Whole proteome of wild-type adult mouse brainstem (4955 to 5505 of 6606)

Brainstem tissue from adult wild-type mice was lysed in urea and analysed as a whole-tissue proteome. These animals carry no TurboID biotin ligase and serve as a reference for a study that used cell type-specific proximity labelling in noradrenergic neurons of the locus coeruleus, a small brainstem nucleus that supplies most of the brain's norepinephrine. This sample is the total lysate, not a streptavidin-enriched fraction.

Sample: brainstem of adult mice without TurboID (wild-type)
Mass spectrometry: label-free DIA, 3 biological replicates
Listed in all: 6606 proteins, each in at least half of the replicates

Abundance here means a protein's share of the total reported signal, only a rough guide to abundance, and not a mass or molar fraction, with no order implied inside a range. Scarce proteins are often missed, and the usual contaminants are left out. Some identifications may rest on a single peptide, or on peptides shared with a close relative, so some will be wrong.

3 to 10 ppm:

| symbol | name |
| --- | --- |
| Aatk | Serine/threonine-protein kinase LMTK1 |
| Abca9 | ATP-binding cassette sub-family A member 9 |
| Ablim3 | Actin-binding LIM protein 3 |
| Acot8 | Acyl-coenzyme A thioesterase 8 |
| Aftph | Aftiphilin |
| Ago3 | Protein argonaute-3 |
| Agtpbp1 | Cytosolic carboxypeptidase 1 |
| Aif1 | Allograft inflammatory factor 1 |
| Als2 | Alsin |
| Amacr | Alpha-methylacyl-CoA racemase |
| Amfr | E3 ubiquitin-protein ligase AMFR |
| Anapc5 | Anaphase-promoting complex subunit 5 |
| Aqp1 | Aquaporin-1 |
| Arih2 | E3 ubiquitin-protein ligase ARIH2 |
| Atp6v0a2 | V-type proton ATPase 116 kDa subunit a 2 |
| Atrn | Attractin |
| Bcas2 | Pre-mRNA-splicing factor SPF27 |
| Bgn | Biglycan |
| Birc2 | Baculoviral IAP repeat-containing protein 2 |
| Bmpr2 | Bone morphogenetic protein receptor type-2 |
| Bop1 | Ribosome biogenesis protein BOP1 |
| Borcs7 | BLOC-1-related complex subunit 7 |
| Brat1 | Integrator complex assembly factor BRAT1 |
| Brinp3 | BMP/retinoic acid-inducible neural-specific protein 3 |
| Cabp1 | Calcium-binding protein 1 |
| Carns1 | Carnosine synthase 1 |
| Ccdc85a | Coiled-coil domain-containing protein 85A |
| Ccdc88a | Girdin |
| Ccm2 | Cerebral cavernous malformations protein 2 homolog |
| Cd2bp2 | CD2 antigen cytoplasmic tail-binding protein 2 |
| Cd99 | CD99 antigen |
| Cdkn2aip | CDKN2A-interacting protein |
| Cebpzos | Protein CEBPZOS |
| Celsr2 | Cadherin EGF LAG seven-pass G-type receptor 2 |
| Cep41 | Centrosomal protein of 41 kDa |
| Cep76 | Centrosomal protein of 76 kDa |
| Cert1 | Ceramide transfer protein |
| Ciao2b | Cytosolic iron-sulfur assembly component 2B |
| Cldn5 | Claudin-5 |
| Clip3 | CAP-Gly domain-containing linker protein 3 |
| Cnih4 | Protein cornichon homolog 4 |
| Cnn1 | Calponin-1 |
| Cnot2 | CCR4-NOT transcription complex subunit 2 |
| Cntn4 | Contactin-4 |
| Cog2 | Conserved oligomeric Golgi complex subunit 2 |
| Cog3 | Conserved oligomeric Golgi complex subunit 3 |
| Cog6 | Conserved oligomeric Golgi complex subunit 6 |
| Col15a1 | Collagen alpha-1(XV) chain |
| Commd8 | COMM domain-containing protein 8 |
| Cox17 | Cytochrome c oxidase copper chaperone |
| Cpne7 | Copine-7 |
| Cpsf3 | Cleavage and polyadenylation specificity factor subunit 3 |
| Crabp1 | Cellular retinoic acid-binding protein 1 |
| Creb1 | Cyclic AMP-responsive element-binding protein 1 |
| Crlf3 | Cytokine receptor-like factor 3 |
| Crybb1 | Beta-crystallin B1 |
| Cstf1 | Cleavage stimulation factor subunit 1 |
| Cstf3 | Cleavage stimulation factor subunit 3 |
| Cstpp1 | Centriolar satellite-associated tubulin polyglutamylase complex regulator 1 |
| Ctif | CBP80/20-dependent translation initiation factor |
| Dcaf11 | DDB1- and CUL4-associated factor 11 |
| Ddx56 | Probable ATP-dependent RNA helicase DDX56 |
| Dennd5b | DENN domain-containing protein 5B |
| Dhx57 | Putative ATP-dependent RNA helicase DHX57 |
| Dlgap1 | Disks large-associated protein 1 |
| Dph2 | 2-(3-amino-3-carboxypropyl)histidine synthase subunit 2 |
| Dpyd | Dihydropyrimidine dehydrogenase [NADP(+)] |
| Dynlt1 | Dynein light chain Tctex-type 1 |
| Eaf2 | ELL-associated factor 2 |
| Ebpl | Emopamil-binding protein-like |
| Ednrb | Endothelin receptor type B |
| Eef1e1 | Eukaryotic translation elongation factor 1 epsilon-1 |
| Efhd1 | EF-hand domain-containing protein D1 |
| Eif4e2 | Eukaryotic translation initiation factor 4E type 2 |
| Elmod2 | ELMO domain-containing protein 2 |
| Engase | Cytosolic endo-beta-N-acetylglucosaminidase |
| Entpd4 | Ectonucleoside triphosphate diphosphohydrolase 4 |
| Epha4 | Ephrin type-A receptor 4 |
| Epha7 | Ephrin type-A receptor 7 |
| Ephb3 | Ephrin type-B receptor 3 |
| Esam | Endothelial cell-selective adhesion molecule |
| Exoc3l4 | Exocyst complex component 3-like protein 4 |
| Fam107b | Protein FAM107B |
| Fam135b | Protein FAM135B |
| Fam3c | Protein FAM3C |
| Fam50a | Protein FAM50A |
| Fap | Prolyl endopeptidase FAP |
| Far1 | Fatty acyl-CoA reductase 1 |
| Fbln5 | Fibulin-5 |
| Fbxw11 | F-box/WD repeat-containing protein 11 |
| Fchsd2 | F-BAR and double SH3 domains protein 2 |
| Fcsk | L-fucose kinase |
| Fen1 | Flap endonuclease 1 |
| Fip1l1 | Pre-mRNA 3'-end-processing factor FIP1 |
| Fmc1 | Protein FMC1 homolog |
| Fmod | Fibromodulin |
| Fn1 | Fibronectin |
| Frmd4a | FERM domain-containing protein 4A |
| Frmpd4 | FERM and PDZ domain-containing protein 4 |
| Frs2 | Fibroblast growth factor receptor substrate 2 |
| Fuca1 | Tissue alpha-L-fucosidase |
| Fuom | Fucose mutarotase |
| Gan | Gigaxonin |
| Garem1 | GRB2-associated and regulator of MAPK protein |
| Git2 | ARF GTPase-activating protein GIT2 |
| Gjb2 | Gap junction beta-2 protein |
| Gkap1 | G kinase-anchoring protein 1 |
| Gne | Bifunctional UDP-N-acetylglucosamine 2-epimerase/N-acetylmannosamine kinase |
| Gpat3 | Glycerol-3-phosphate acyltransferase 3 |
| Gpc6 | Glypican-6 |
| Grcc10 | Protein C10 |
| Grn | Progranulin |
| Grwd1 | Glutamate-rich WD repeat-containing protein 1 |
| Gstt2 | Glutathione S-transferase theta-2 |
| Gtf2a1 | Transcription initiation factor IIA subunit 1 |
| Gtf3c5 | General transcription factor 3C polypeptide 5 |
| Gusb | Beta-glucuronidase |
| Hcn3 | Potassium/sodium hyperpolarization-activated cyclic nucleotide-gated channel 3 |
| Hcn4 | Potassium/sodium hyperpolarization-activated cyclic nucleotide-gated channel 4 |
| Hexim1 | Protein HEXIM1 |
| Hif1an | Hypoxia-inducible factor 1-alpha inhibitor |
| Hmbs | Porphobilinogen deaminase |
| Hpx | Hemopexin |
| Icmt | Protein-S-isoprenylcysteine O-methyltransferase |
| Iffo1 | Non-homologous end joining factor IFFO1 |
| Ift122 | Intraflagellar transport protein 122 homolog |
| Il6st | Interleukin-6 receptor subunit beta |
| Insc | Protein inscuteable homolog |
| Insyn2a | Inhibitory synaptic factor 2A |
| Ipo11 | Importin-11 |
| Irf3 | Interferon regulatory factor 3 |
| Irs2 | Insulin receptor substrate 2 |
| Itgam | Integrin alpha-M |
| Kbtbd3 | Kelch repeat and BTB domain-containing protein 3 |
| Kcnj3 | G protein-activated inward rectifier potassium channel 1 |
| Kcnt1 | Potassium channel subfamily T member 1 |
| Kctd19 | BTB/POZ domain-containing protein KCTD19 |
| Kif13a | Kinesin-like protein KIF13A |
| Ksr1 | Kinase suppressor of Ras 1 |
| Larp4 | La-related protein 4 |
| Lcn2 | Neutrophil gelatinase-associated lipocalin |
| Lemd3 | Inner nuclear membrane protein Man1 |
| Lipe | Hormone-sensitive lipase |
| Lpcat1 | Lysophosphatidylcholine acyltransferase 1 |
| Lrp11 | Low-density lipoprotein receptor-related protein 11 |
| Lrp1b | Low-density lipoprotein receptor-related protein 1B |
| Lrrc49 | Leucine-rich repeat-containing protein 49 |
| Lrrc8c | Volume-regulated anion channel subunit LRRC8C |
| Lsm14b | Protein LSM14 homolog B |
| Ltf | Lactotransferrin |
| Mab21l1 | Putative nucleotidyltransferase MAB21L1 |
| Mapk11 | Mitogen-activated protein kinase 11 |
| Mast4 | Microtubule-associated serine/threonine-protein kinase 4 |
| Meak7 | MTOR-associated protein MEAK7 |
| Megf9 | Multiple epidermal growth factor-like domains protein 9 |
| Mepce | 7SK snRNA methylphosphate capping enzyme |
| Metap1 | Methionine aminopeptidase 1 |
| Mfge8 | Lactadherin |
| Mfsd2a | Sodium-dependent lysophosphatidylcholine symporter 1 |
| Mkln1 | Muskelin |
| Mllt11 | Protein AF1q |
| Mme | Neprilysin |
| Mocs2 |  |
| Mospd2 | Motile sperm domain-containing protein 2 |
| Moxd1 | DBH-like monooxygenase protein 1 |
| Mrpl15 | Large ribosomal subunit protein uL15m |
| Mrpl20 | Large ribosomal subunit protein bL20m |
| Mrpl47 | Large ribosomal subunit protein uL29m |
| Mta1 | Metastasis-associated protein MTA1 |
| Mtmr10 | Myotubularin-related protein 10 |
| Mtr | Methionine synthase |
| Naa30 | N-alpha-acetyltransferase 30 |
| Nacc1 | Nucleus accumbens-associated protein 1 |
| Nck2 | Cytoplasmic protein NCK2 |
| Ndst3/Ndst4 | Bifunctional heparan sulfate N-deacetylase/N-sulfotransferase 3 |
| Nelfcd | Negative elongation factor D |
| Nfib | Nuclear factor 1 B-type |
| Nfix | Nuclear factor 1 X-type |
| Nfyb | Nuclear transcription factor Y subunit beta |
| Nipal4 | Magnesium transporter NIPA4 |
| Nkx1-2 | NK1 transcription factor-related protein 2 |
| Nmnat3 | Nicotinamide/nicotinic acid mononucleotide adenylyltransferase 3 |
| Nrip3 | Nuclear receptor-interacting protein 3 |
| Ntng1 | Netrin-G1 |
| Ntrk3 | NT-3 growth factor receptor |
| Nucb2 | Nucleobindin-2 |
| Nudt14 | Uridine diphosphate glucose pyrophosphatase NUDT14 |
| Nudt7 | Peroxisomal coenzyme A diphosphatase NUDT7 |
| Nwd2 | NACHT and WD repeat domain-containing protein 2 |
| Olfm3 | Noelin-3 |
| Osbpl11 | Oxysterol-binding protein-related protein 11 |
| P4htm | Transmembrane prolyl 4-hydroxylase |
| Pcdha9 | Protocadherin alpha-9 |
| Pdcd2 | Programmed cell death protein 2 |
| Pdcd4 | Programmed cell death protein 4 |
| Pds5a | Sister chromatid cohesion protein PDS5 homolog A |
| Pex13 | Peroxisomal membrane protein PEX13 |
| Pgbd5 | PiggyBac transposable element-derived protein 5 |
| Phospho2 | Pyridoxal phosphate phosphatase PHOSPHO2 |
| Pik3c2a | Phosphatidylinositol 4-phosphate 3-kinase C2 domain-containing subunit alpha |
| Pitpnm3 | Membrane-associated phosphatidylinositol transfer protein 3 |
| Pkig | cAMP-dependent protein kinase inhibitor gamma |
| Pla2g6 | 85/88 kDa calcium-independent phospholipase A2 |
| Plek | Pleckstrin |
| Plp2 | Proteolipid protein 2 |
| Plpp6 | Polyisoprenoid diphosphate/phosphate phosphohydrolase PLPP6 |
| Plppr2 | Phospholipid phosphatase-related protein type 2 |
| Pnoc | Prepronociceptin |
| Pold2 | DNA polymerase delta subunit 2 |
| Polg2 | DNA polymerase subunit gamma-2 |
| Polr2m | DNA-directed RNA polymerase II subunit GRINL1A |
| Ppp1r12b | Protein phosphatase 1 regulatory subunit 12B |
| Ppp1r37 | Protein phosphatase 1 regulatory subunit 37 |
| Ppp4r3a | Serine/threonine-protein phosphatase 4 regulatory subunit 3A |
| Prpf4 | U4/U6 small nuclear ribonucleoprotein Prp4 |
| Ptgs1 | Prostaglandin G/H synthase 1 |
| Ptpn1 | Tyrosine-protein phosphatase non-receptor type 1 |
| Pus7 | Pseudouridylate synthase 7 homolog |
| Pusl1 | tRNA pseudouridine synthase-like 1 |
| Pxk | PX domain-containing protein kinase-like protein |
| Qtrt1 | Queuine tRNA-ribosyltransferase catalytic subunit 1 |
| Rbks | Ribokinase |
| Rbm42 | RNA-binding protein 42 |
| Rcsd1 | CapZ-interacting protein |
| Rfx5 | DNA-binding protein Rfx5 |
| Rhoq | Rho-related GTP-binding protein RhoQ |
| Rictor | Rapamycin-insensitive companion of mTOR |
| Rmdn2 | Regulator of microtubule dynamics protein 2 |
| Rnd2 | Rho-related GTP-binding protein RhoN |
| Rnf20 | E3 ubiquitin-protein ligase BRE1A |
| Rpa1 | Replication protein A 70 kDa DNA-binding subunit |
| Rpap3 | RNA polymerase II-associated protein 3 |
| Rprd2 | Regulation of nuclear pre-mRNA domain-containing protein 2 |
| Rps19bp1 | Active regulator of SIRT1 |
| Rps6kb1 | Ribosomal protein S6 kinase beta-1 |
| Rraga | Ras-related GTP-binding protein A |
| Rrp1 | Ribosomal RNA processing protein 1 homolog A |
| Rsl1d1 | Ribosomal L1 domain-containing protein 1 |
| Rtf1 | RNA polymerase-associated protein RTF1 homolog |
| Rtn2 | Reticulon-2 |
| Samd14 | Sterile alpha motif domain-containing protein 14 |
| Sc5d | Lathosterol oxidase |
| Scd2 | Stearoyl-CoA desaturase 2 |
| Sema4b | Semaphorin-4B |
| Sema6d | Semaphorin-6D |
| Serac1 | Protein SERAC1 |
| Sgsm3 | Small G protein signaling modulator 3 |
| Slc22a17 | Solute carrier family 22 member 17 |
| Slc25a14 | Brain mitochondrial carrier protein 1 |
| Slc25a16 | Solute carrier family 25 member 16 |
| Slc25a21 | Mitochondrial 2-oxodicarboxylate carrier |
| Slc30a7 | Zinc transporter 7 |
| Slc31a1 | High affinity copper uptake protein 1 |
| Slc36a1 | Proton-coupled amino acid transporter 1 |
| Slc41a3 | Solute carrier family 41 member 3 |
| Slc48a1 | Heme transporter HRG1 |
| Slc49a4 | Solute carrier family 49 member 4 |
| Slc5a7 | High affinity choline transporter 1 |
| Slc6a15 | Sodium-dependent neutral amino acid transporter B(0)AT2 |
| Slc7a1 | High affinity cationic amino acid transporter 1 |
| Smarcd1 | SWI/SNF-related matrix-associated actin-dependent regulator of chromatin subfamily D member 1 |
| Smg9 | Nonsense-mediated mRNA decay factor SMG9 |
| Smpdl3a | Cyclic GMP-AMP phosphodiesterase SMPDL3A |
| Snx13 | Sorting nexin-13 |
| Snx14 | Sorting nexin-14 |
| Snx7 | Sorting nexin-7 |
| Sos2 | Son of sevenless homolog 2 |
| Spcs3 | Signal peptidase complex subunit 3 |
| Spns1 | Protein spinster homolog 1 |
| Srrm1 | Serine/arginine repetitive matrix protein 1 |
| Stag1 | Cohesin subunit SA-1 |
| Stau2 | Double-stranded RNA-binding protein Staufen homolog 2 |
| Stum | Protein stum homolog |
| Sugct | Succinyl-CoA:glutarate CoA-transferase |
| Sugp1 | SURP and G-patch domain-containing protein 1 |
| Sun2 | SUN domain-containing protein 2 |
| Syndig1 | Synapse differentiation-inducing gene protein 1 |
| Syngr2 | Synaptogyrin-2 |
| Synj2 | Synaptojanin-2 |
| Synpo2 | Synaptopodin-2 |
| Syt13 | Synaptotagmin-13 |
| Syvn1 | E3 ubiquitin-protein ligase synoviolin |
| Szt2 | KICSTOR complex protein SZT2 |
| Tbc1d22a | TBC1 domain family member 22A |
| Tcaf1 | TRPM8 channel-associated factor 1 |
| Tenm1 | Teneurin-1 |
| Tenm3 | Teneurin-3 |
| Tex2 | Testis-expressed protein 2 |
| Tgfb1i1 | Transforming growth factor beta-1-induced transcript 1 protein |
| Tlcd4 | TLC domain-containing protein 4 |
| Tm7sf2 | Delta(14)-sterol reductase TM7SF2 |
| Tmbim6 | Bax inhibitor 1 |
| Tmed8 | Protein TMED8 |
| Tmem165 | Putative divalent cation/proton antiporter TMEM165 |
| Tmem177 | Transmembrane protein 177 |
| Tmem192 | Transmembrane protein 192 |
| Tmem223 | Transmembrane protein 223 |
| Tmem230 | Transmembrane protein 230 |
| Tmem248 | Transmembrane protein 248 |
| Tmem258 | Dolichyl-diphosphooligosaccharide--protein glycosyltransferase subunit TMEM258 |
| Tmem41b | Transmembrane protein 41B |
| Tmod3 | Tropomodulin-3 |
| Tmprss5 | Transmembrane protease serine 5 |
| Tnfaip8 | Tumor necrosis factor alpha-induced protein 8 |
| Tns2 | Tensin-2 |
| Toe1 | Target of EGR1 protein 1 |
| Top3b | DNA topoisomerase 3-beta-1 |
| Trabd | TraB domain-containing protein |
| Trip13 | Pachytene checkpoint protein 2 homolog |
| Trmt1 | tRNA (guanine(26)-N(2))-dimethyltransferase |
| Trmt10c | tRNA methyltransferase 10 homolog C |
| Trmt5 | tRNA (guanine(37)-N(1))-methyltransferase |
| Tspan31 | Tetraspanin-31 |
| Tubg1 | Tubulin gamma-1 chain |
| Tubgcp4 | Gamma-tubulin complex component 4 |
| Txlna | Alpha-taxilin |
| Ubap2 | Ubiquitin-associated protein 2 |
| Ube2b | Ubiquitin-conjugating enzyme E2 B |
| Ube3b | Ubiquitin-protein ligase E3B |
| Ubr2 | E3 ubiquitin-protein ligase UBR2 |
| Vldlr | Very low-density lipoprotein receptor |
| Vps37a | Vacuolar protein sorting-associated protein 37A |
| Vrk3 | Serine/threonine-protein kinase VRK3 |
| Vtn | Vitronectin |
| Wdr18 | WD repeat-containing protein 18 |
| Xdh | Xanthine dehydrogenase/oxidase |
| Yod1 | Ubiquitin thioesterase OTU1 |
| Ypel5 | Protein yippee-like 5 |
| Ythdf1 | YTH domain-containing family protein 1 |
| Zbtb20 | Zinc finger and BTB domain-containing protein 20 |
| Zdhhc20 | Palmitoyltransferase ZDHHC20 |
| Zfand6 | AN1-type zinc finger protein 6 |
| Zfpl1 | Zinc finger protein-like 1 |
| Zmat2 | Zinc finger matrin-type protein 2 |
| Zpr1 | Zinc finger protein ZPR1 |

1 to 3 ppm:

| gene | description |
| --- | --- |
| Abhd5 | 1-acylglycerol-3-phosphate O-acyltransferase ABHD5 |
| Adam9 | Disintegrin and metalloproteinase domain-containing protein 9 |
| Adat2 | tRNA-specific adenosine deaminase 2 |
| Adra2a | Alpha-2A adrenergic receptor |
| Ajap1 | Adherens junction-associated protein 1 |
| Akt2 | RAC-beta serine/threonine-protein kinase |
| Alg1 | Chitobiosyldiphosphodolichol beta-mannosyltransferase |
| Anapc2 | Anaphase-promoting complex subunit 2 |
| Antkmt | Adenine nucleotide translocase lysine N-methyltransferase |
| Arid1a | AT-rich interactive domain-containing protein 1A |
| Ascc2 | Activating signal cointegrator 1 complex subunit 2 |
| Asic2 | Acid-sensing ion channel 2 |
| Asphd2 | Aspartate beta-hydroxylase domain-containing protein 2 |
| Atg4c | Cysteine protease ATG4C |
| Bad | Bcl2-associated agonist of cell death |
| Bche | Cholinesterase |
| Bex2 | Protein BEX2 |
| Brd3 | Bromodomain-containing protein 3 |
| Ca1 | Carbonic anhydrase 1 |
| Caskin2 | Caskin-2 |
| Casp9 | Caspase-9 |
| Casq2 | Calsequestrin-2 |
| Cdc123 | Translation initiation factor eIF2 assembly protein |
| Cdh4 | Cadherin-4 |
| Cdk17 | Cyclin-dependent kinase 17 |
| Cdk5r2 | Cyclin-dependent kinase 5 activator 2 |
| Cdx1 | Homeobox protein CDX-1 |
| Cerk | Ceramide kinase |
| Champ1 | Chromosome alignment-maintaining phosphoprotein 1 |
| Chtop | Chromatin target of PRMT1 protein |
| Ciao3 | Cytosolic iron-sulfur assembly component 3 |
| Clic5 | Chloride intracellular channel protein 5 |
| Cnn2 | Calponin-2 |
| Cnot11 | CCR4-NOT transcription complex subunit 11 |
| Coil | Coilin |
| Col5a1 | Collagen alpha-1(V) chain |
| Col5a2 | Collagen alpha-2(V) chain |
| Corin | Atrial natriuretic peptide-converting enzyme |
| Cpsf4 | Cleavage and polyadenylation specificity factor subunit 4 |
| Ctdp1 | RNA polymerase II subunit A C-terminal domain phosphatase |
| Cwc15 | Spliceosome-associated protein CWC15 homolog |
| Dbndd2 | Dysbindin domain-containing protein 2 |
| Dcaf5 | DDB1- and CUL4-associated factor 5 |
| Dcp1a | mRNA-decapping enzyme 1A |
| Dennd6a | Protein DENND6A |
| Deptor | DEP domain-containing mTOR-interacting protein |
| Dhcr24 | Delta(24)-sterol reductase |
| Diaph2 | Protein diaphanous homolog 2 |
| Dnajc27 | DnaJ homolog subfamily C member 27 |
| Dnal1 | Dynein axonemal light chain 1 |
| Dnmt1 | DNA (cytosine-5)-methyltransferase 1 |
| Dock11 | Dedicator of cytokinesis protein 11 |
| Dock2 | Dedicator of cytokinesis protein 2 |
| Dph3 | Diphthamide biosynthesis protein 3 |
| Eef1akmt2 | EEF1A lysine methyltransferase 2 |
| Elp6 | Elongator complex protein 6 |
| Emcn | Endomucin |
| Epb41l5 | Band 4.1-like protein 5 |
| Exosc5 | Exosome complex component RRP46 |
| Exosc9 | Exosome complex component RRP45 |
| Fam168a | Protein FAM168A |
| Fam174a | Membrane protein FAM174A |
| Faxc | Failed axon connections homolog |
| Fbn1 | Fibrillin-1 |
| Fbxo38 | F-box only protein 38 |
| Fbxw5 | F-box/WD repeat-containing protein 5 |
| Fhip1b | FHF complex subunit HOOK-interacting protein 1B |
| Fig4 | Polyphosphoinositide phosphatase |
| Fmo5 | Flavin-containing monooxygenase 5 |
| Fuca2 | Plasma alpha-L-fucosidase |
| Garnl3 | GTPase-activating Rap/Ran-GAP domain-like protein 3 |
| Gdpd2 | Glycerophosphoinositol inositolphosphodiesterase GDPD2 |
| Ghdc | GH3 domain-containing protein |
| Gins4 | DNA replication complex GINS protein SLD5 |
| Glmp | Glycosylated lysosomal membrane protein |
| Gng8 | Guanine nucleotide-binding protein G(I)/G(S)/G(O) subunit gamma-8 |
| Golga1 | Golgin subfamily A member 1 |
| Gpkow | G-patch domain and KOW motifs-containing protein |
| Gpr107 | Protein GPR107 |
| Gpr155 | Lysosomal cholesterol signaling protein |
| Gtf3c1 | General transcription factor 3C polypeptide 1 |
| Hdac5 | Histone deacetylase 5 |
| Hykk | Hydroxylysine kinase |
| Icam5 | Intercellular adhesion molecule 5 |
| Inpp5k | Inositol polyphosphate 5-phosphatase K |
| Ireb2 | Iron-responsive element-binding protein 2 |
| Isoc2b | Isochorismatase domain-containing protein 2B |
| Kctd4 | BTB/POZ domain-containing protein KCTD4 |
| Klhdc2 | Kelch domain-containing protein 2 |
| Klhl11 | Kelch-like protein 11 |
| Klhl9 | Kelch-like protein 9 |
| Lemd2 | LEM domain-containing protein 2 |
| Leprot | Leptin receptor gene-related protein |
| Lima1 | LIM domain and actin-binding protein 1 |
| Lrch3 | DISP complex protein LRCH3 |
| Lrfn4 | Leucine-rich repeat and fibronectin type-III domain-containing protein 4 |
| Lrrc1 | Leucine-rich repeat-containing protein 1 |
| Lss | Lanosterol synthase |
| Mad1l1 | Mitotic spindle assembly checkpoint protein MAD1 |
| Magt1 | Dolichyl-diphosphooligosaccharide--protein glycosyltransferase subunit MAGT1 |
| Manba | Beta-mannosidase |
| Mb21d2 | Nucleotidyltransferase MB21D2 |
| Mef2d | Myocyte-specific enhancer factor 2D |
| Mest | Mesoderm-specific transcript protein |
| Mettl1 | tRNA (guanine-N(7)-)-methyltransferase |
| Mical1 | [F-actin]-monooxygenase MICAL1 |
| Mmgt1 | ER membrane protein complex subunit 5 |
| Mon1a | Vacuolar fusion protein MON1 homolog A |
| Mpp7 | MAGUK p55 subfamily member 7 |
| Mrpl28 | Large ribosomal subunit protein bL28m |
| Mrpl30 | Large ribosomal subunit protein uL30m |
| Mrps18a | Large ribosomal subunit protein mL66 |
| Mxra7 | Matrix-remodeling-associated protein 7 |
| Myadml2 | Myeloid-associated differentiation marker-like protein 2 |
| Mzt2 | Mitotic-spindle organizing protein 2 |
| Nalcn | Sodium leak channel NALCN |
| Ncbp2 | Nuclear cap-binding protein subunit 2 |
| Ndn | Necdin |
| Nell2 | Protein kinase C-binding protein NELL2 |
| Nhsl1 | NHS-like protein 1 |
| Niban1 | Protein Niban 1 |
| Nme7 | Nucleoside diphosphate kinase homolog 7 |
| Notch2 | Neurogenic locus notch homolog protein 2 |
| Nrl | Neural retina-specific leucine zipper protein |
| Nrp1 | Neuropilin-1 |
| Nrsn2 | Neurensin-2 |
| Nudt19 | Acyl-coenzyme A diphosphatase NUDT19 |
| Panx1 | Pannexin-1 |
| Pgpep1 | Pyroglutamyl-peptidase 1 |
| Phc3 | Polyhomeotic-like protein 3 |
| Pipox | Peroxisomal sarcosine oxidase |
| Plcxd2 | PI-PLC X domain-containing protein 2 |
| Plekha7 | Pleckstrin homology domain-containing family A member 7 |
| Plpp4 | Phospholipid phosphatase 4 |
| Plppr1 | Phospholipid phosphatase-related protein type 1 |
| Polr2g | DNA-directed RNA polymerase II subunit RPB7 |
| Ppcdc | Phosphopantothenoylcysteine decarboxylase |
| Ppie | Peptidyl-prolyl cis-trans isomerase E |
| Ppp4r2 | Serine/threonine-protein phosphatase 4 regulatory subunit 2 |
| Psen1 | Presenilin-1 |
| Psme3ip1 | PSME3-interacting protein |
| Psmg3 | Proteasome assembly chaperone 3 |
| Ptk2b | Protein-tyrosine kinase 2-beta |
| Ptpn6 | Tyrosine-protein phosphatase non-receptor type 6 |
| Pttg1ip | Pituitary tumor-transforming gene 1 protein-interacting protein |
| Pycard | Apoptosis-associated speck-like protein containing a CARD |
| Qrich1 | Transcriptional regulator QRICH1 |
| Rab37 | Ras-related protein Rab-37 |
| Ramac | RNA guanine-N7 methyltransferase activating subunit |
| Rasa2 | Ras GTPase-activating protein 2 |
| Rbm22 | Pre-mRNA-splicing factor RBM22 |
| Rcan3 | Calcipressin-3 |
| Reln | Reelin |
| Relt | Tumor necrosis factor receptor superfamily member 19L |
| Rfc4 | Replication factor C subunit 4 |
| Rgs12 | Regulator of G-protein signaling 12 |
| Rhbdd2 | Rhomboid domain-containing protein 2 |
| Rhoc | Rho-related GTP-binding protein RhoC |
| Rhof | Rho-related GTP-binding protein RhoF |
| Rit1 | GTP-binding protein Rit1 |
| Rpa3 | Replication protein A 14 kDa subunit |
| Rpp38 | Ribonuclease P protein subunit p38 |
| Saal1 | Protein SAAL1 |
| Scg5 | Neuroendocrine protein 7B2 |
| Selenom | Selenoprotein M |
| Serpinc1 | Antithrombin-III |
| Sh2d5 | SH2 domain-containing protein 5 |
| Sh3bp5l | SH3 domain-binding protein 5-like |
| Slc12a4 | Solute carrier family 12 member 4 |
| Slc27a3 | Long-chain fatty acid transport protein 3 |
| Slc35e1 | Solute carrier family 35 member E1 |
| Smad5 | Mothers against decapentaplegic homolog 5 |
| Smarcal1 | SWI/SNF-related matrix-associated actin-dependent regulator of chromatin subfamily A-like protein 1 |
| Snn | Stannin |
| Snx25 | Sorting nexin-25 |
| Sorcs1 | VPS10 domain-containing receptor SorCS1 |
| Sox10 | Transcription factor SOX-10 |
| Speg | Striated muscle-specific serine/threonine-protein kinase |
| Sphkap | A-kinase anchor protein SPHKAP |
| Stag2 | Cohesin subunit SA-2 |
| Ston2 | Stonin-2 |
| Sun1 | SUN domain-containing protein 1 |
| Syt9 | Synaptotagmin-9 |
| Tceal1 | Transcription elongation factor A protein-like 1 |
| Tdrd7 | Tudor domain-containing protein 7 |
| Tfcp2 | Alpha-globin transcription factor CP2 |
| Tfip11 | Tuftelin-interacting protein 11 |
| Thoc3 | THO complex subunit 3 |
| Tia1 | Cytotoxic granule associated RNA binding protein TIA1 |
| Tiam2 | Rho guanine nucleotide exchange factor TIAM2 |
| Tle3 | Transducin-like enhancer protein 3 |
| Tm2d3 | TM2 domain-containing protein 3 |
| Tmbim1 | Protein lifeguard 3 |
| Tmem214 | Transmembrane protein 214 |
| Tmem245 | Transmembrane protein 245 |
| Tmem267 | Transmembrane protein 267 |
| Trmt6 | tRNA (adenine(58)-N(1))-methyltransferase non-catalytic subunit TRM6 |
| Ttc33 | Tetratricopeptide repeat protein 33 |
| Ttc7a | Tetratricopeptide repeat protein 7A |
| Ttpal | Alpha-tocopherol transfer protein-like |
| Uqcc5 | Ubiquinol-cytochrome c reductase complex assembly factor 5 |
| Urgcp | Up-regulator of cell proliferation |
| Usp12 | Ubiquitin carboxyl-terminal hydrolase 12 |
| Vezt | Vezatin |
| Vwa5b1 | von Willebrand factor A domain-containing protein 5B1 |
| Wdr33 | pre-mRNA 3' end processing protein WDR33 |
| Wdr35 | WD repeat-containing protein 35 |
| Wdr73 | Integrator complex assembly factor WDR73 |
| Wdr81 | WD repeat-containing protein 81 |
| Wwp2 | NEDD4-like E3 ubiquitin-protein ligase WWP2 |
| Xrn1 | 5'-3' exoribonuclease 1 |
| Ythdc2 | 3'-5' RNA helicase YTHDC2 |
| Zc3h14 | Zinc finger CCCH domain-containing protein 14 |
| Zc3h18 | Zinc finger CCCH domain-containing protein 18 |
| Zfyve19 | Abscission/NoCut checkpoint regulator |
| Zfyve21 | Zinc finger FYVE domain-containing protein 21 |